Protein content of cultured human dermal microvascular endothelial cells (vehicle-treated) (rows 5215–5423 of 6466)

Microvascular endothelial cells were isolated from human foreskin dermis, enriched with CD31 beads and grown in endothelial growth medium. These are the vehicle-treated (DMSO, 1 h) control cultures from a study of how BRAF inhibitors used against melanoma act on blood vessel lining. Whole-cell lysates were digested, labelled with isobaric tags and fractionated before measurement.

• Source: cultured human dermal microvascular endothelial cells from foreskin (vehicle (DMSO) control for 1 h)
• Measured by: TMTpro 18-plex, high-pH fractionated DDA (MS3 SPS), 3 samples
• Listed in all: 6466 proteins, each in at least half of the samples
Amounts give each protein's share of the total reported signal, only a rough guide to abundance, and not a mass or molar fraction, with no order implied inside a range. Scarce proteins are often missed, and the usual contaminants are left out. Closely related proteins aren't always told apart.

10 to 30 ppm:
• ABRAXAS2
• ACAD10
• ADAM9
• AGO3
• AKAP10
• AKT2
• APOBEC3F
• ARID2
• ATF7
• ATG13
• ATG5
• ATPAF1
• ATRIP
• ATXN3
• BAP1
• BCL7C
• C18orf32
• CARD10
• CBSL
• CDC37L1
• CDC42EP4
• CEP41
• CEP68
• CHAF1A
• CKS2
• CLCN7
• COMMD1
• COX14
• CPNE5
• CROT
• CYC1
• DCUN1D1
• DCUN1D3
• DENND5A
• DHDDS
• DNAJB14
• DNASE2
• DSN1
• ENTPD1
• EPHB3
• ERG28
• EXT2
• FAM118A
• FAM43A
• FBLN2
• FBXO3
• FCF1
• FEZ2
• GALM
• GALNT10
• GAN
• GAS2L1
• GPATCH11
• GPSM1
• GRK6
• H2BC26
• HACD2
• HDAC2
• HDAC3
• IL13RA1
• JAG2
• KIAA0513
• KIAA0930
• KIAA1143
• KLHL42
• KMT2A
• L3MBTL3
• LAMTOR3
• LOX
• LRRC42
• LZTR1
• MAPK12
• MED20
• MED8
• MELK
• MID2
• MIEF1
• MIEN1
• MMP2
• MMTAG2
• MPHOSPH8
• MRC2
• MRPL27
• MRPS16
• MTA3
• MTERF3
• MTERF4
• MTSS2
• MYO9A
• MYORG
• NAA40
• NAGPA
• NBDY
• NCKIPSD
• NCOR2
• NEDD9
• NEMP1
• NPEPL1
• NPR1
• NR2C2AP
• NRM
• NSMAF
• NUDT18
• NUDT4B
• ODF2
• OPLAH
• ORC3
• ORMDL3
• OVCA2
• OXSM
• PARL
• PCGF2
• PCMTD1
• PEX1
• PGK2
• PI4KB
• PIK3C2B
• PLEKHG1
• PLK1
• POLG
• POLR1F
• POLR2I
• POLR3E
• POLRMT
• PPOX
• PPP3CB
• PRRG1
• PRTFDC1
• PTPRG
• PTS
• RAB11A
• RAB11FIP3
• RABGAP1L
• RACGAP1
• RAMAC
• RBBP9
• REL
• RGCC
• RNF123
• RPS6KB2
• RRP15
• RRP36
• RTN4IP1
• RUSF1
• S1PR1
• SDC4
• SDR39U1
• SELENOM
• SELENOT
• SEMA6B
• SEPHS2
• SETMAR
• SIPA1L3
• SLC25A32
• SLC39A10
• SMG6
• SMIM12
• SMN1
• SMPD1
• SNX14
• SNX15
• SNX18
• SPOUT1
• SSH3
• STEAP3
• STON2
• SUPT20H
• SYNGR2
• TAF10
• TAF9
• TAL1
• TASOR
• TATDN3
• TDRD3
• TENT4B
• THOC7
• TIMM17A
• TLK2
• TM9SF1
• TMED1
• TMEM11
• TMEM132A
• TMEM161A
• TNRC6B
• TNS3
• TRIM68
• TSR2
• TTC17
• TTC5
• TUT1
• TXNDC15
• UBA5
• UBE2F
• USF1
• USF3
• USP16
• USP22
• USP36
• VAMP4
• VPS13D
• WDR35
• WDR81
• WDR91
• WWP2
• ZFYVE26
• ZMYM2
• ZNF131
• ZNF687
• ZNHIT2